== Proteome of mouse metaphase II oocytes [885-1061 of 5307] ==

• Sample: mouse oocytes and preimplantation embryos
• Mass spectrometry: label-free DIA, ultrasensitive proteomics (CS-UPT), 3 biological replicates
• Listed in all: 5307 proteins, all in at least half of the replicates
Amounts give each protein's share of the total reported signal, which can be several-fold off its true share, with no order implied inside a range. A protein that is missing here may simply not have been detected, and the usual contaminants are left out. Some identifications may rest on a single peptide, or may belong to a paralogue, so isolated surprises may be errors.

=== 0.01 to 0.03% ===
• Abcf3
• Acbd3
• Adh1
• Adh5
• Adpgk
• Adsl
• Akap1
• Ap2a1
• Apoe
• Apool
• Arpc1b
• Atl2
• Atp1b3
• Atxn2l
• Bod1
• Bscl2
• Bsg
• Camk2d
• Cand2
• Cc2d1b
• Cd2ap
• Cdc34
• Cdc37
• Cep76
• Chek1
• Ckap5
• Clic4
• Clybl
• Cox5b
• Ctbp2
• Cul2
• Cyb5b
• Dcaf11
• Dclk2
• Dcp1a
• Dctn2
• Dhx9
• Dnm2
• Dtx2
• Eftud2
• Eif2b1
• Eif4b
• Eif4enif1
• Emc8
• Eps15l1
• Esd
• Esyt1
• Fhip1a
• Fkbp5
• Glo1
• Glrx5
• Gsr
• Gtse1
• H1-3
• Hdac6
• Hdlbp
• Hnrnpf
• Hnrnph1
• Hnrnpul2
• Hoxd11/Hoxa11/Hoxc11
• Hpdl
• Hscb
• Htra1
• Ifitm3
• Ipo7
• Iqgap1
• Ist1
• Ivd
• Kdm6a
• Kif20a
• Kif23
• Kntc1
• Ktn1
• Lars1
• Lbr
• Lsm14a
• Lypla2
• Man2c1
• Map2k4
• Mcm5
• Mdm4
• Mea1
• Metap2
• Mpst
• Mtap
• Mtmr9
• Mtor
• Mtx1
• Myo18a
• Naa30
• Nadk2
• Nans
• Napa
• Nars1
• Nckap1
• Ncln
• Ndufa13
• Ndufv1
• Nedd8
• Nif3l1
• Nipsnap1
• Nme1
• Npepps
• Nt5c2
• Nucb1
• Nup98
• Ogt
• Osbp
• Oxct1
• Pafah1b2
• Pdk3
• Pex13
• Pex14
• Pfkl
• Ppox
• Prkaa1
• Psma2
• Psmb1
• Psmb2
• Psmd12
• Psmd6
• Psmd8
• Psmg1
• Ptges3
• Ptgr1
• Ptpn18
• Rab5a
• Rab8a
• Rabggta
• Rala
• Reep5
• Rnf220
• Rpl26
• Rpl38
• Rpl5
• Rps10
• Rps26
• Rragc
• Rrm2
• Sbds
• Septin7
• Sgta
• Shcbp1
• Shmt2
• Slc12a7
• Slc44a2
• Snrpg
• Snx9
• Spcs2
• Ssrp1
• Stbd1
• Strap
• Stt3a
• Stt3b
• Sumo1
• Syncrip
• Tacc2
• Tamm41
• Tars1
• Tax1bp3
• Tbc1d1
• Tcea1
• Tcl1a
• Tdrkh
• Tigar
• Tiparp
• Tomm70
• Trrap
• Tuba4a
• Ubl4a
• Vcl
• Vma12
• Vps35
• Wdr13
• Xpo7
• Xrcc5
• Yap1